APOA1BP NAD(P)H-hydrate epimerase in Homo sapiens

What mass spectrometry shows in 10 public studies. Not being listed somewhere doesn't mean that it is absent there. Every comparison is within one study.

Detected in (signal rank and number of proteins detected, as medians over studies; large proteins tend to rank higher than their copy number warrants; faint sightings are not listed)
blood platelets [rank 1500 of 4100 (1 study)]
coronary artery smooth muscle cells [rank 1400 of 3600 (2 studies, 1300 to 1600)]
LM2 cells [rank 2300 of 7400 (1 study)]
T2 cells [rank 1900 of 4700 (1 study)]
T24 cells [rank 2200 of 5700 (1 study)]
craniopharyngioma [rank 2100 of 5300 (1 study)]
hTERT-BJ-5ta fibroblasts [rank 1600 of 2300 (1 study)]
gingival fibroblasts (Homo sapiens with Human alphaherpesvirus 1) [rank 3500 of 5200 (1 study)]

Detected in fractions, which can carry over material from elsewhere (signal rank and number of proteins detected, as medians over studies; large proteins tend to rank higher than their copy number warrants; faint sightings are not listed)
NCI-H2081 cells, culture medium [rank 290 of 1400 (1 study)]
HCC4018 cells, culture medium [rank 300 of 1500 (1 study)]